Title: TG 16:1_26:0

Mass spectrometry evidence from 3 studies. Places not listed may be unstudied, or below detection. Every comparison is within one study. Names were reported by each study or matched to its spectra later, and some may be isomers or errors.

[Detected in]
blood plasma (Homo sapiens) — 1 study
MCF-7 cells (Homo sapiens) — 1 study
T-47D cells (Homo sapiens) — 1 study
liver (Mus musculus) — 1 study

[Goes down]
chronic 10% CCl4 vs olive oil control, in liver of adult male mice: 1.6x (n=6)